Pez, isoform A (Pez), Drosophila melanogaster

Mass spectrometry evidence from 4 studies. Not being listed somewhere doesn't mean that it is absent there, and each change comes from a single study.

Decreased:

dissected guts of adult female Drosophila melanogaster; P. entomophila infection (16 h) vs uninfected: 1.6× (n=5)

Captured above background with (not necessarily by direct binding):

anti-GFP pull-downs from Drosophila S2 cells vs anti-GFP pull-downs from Drosophila S2 cells expressing GFP; detour:GFP pull-down vs GFP alone: quantified only in detour:GFP (n=3)
nuclear extracts of Drosophila S2 cells; hangover-GFP anti-GFP IP vs untagged control anti-GFP IP: 3.4× (n=3)
anti-GFP pull-downs from salivary glands of third instar Drosophila melanogaster larvae; MIM-Emerald pull-down vs yw control pull-down: 4.2× (n=4)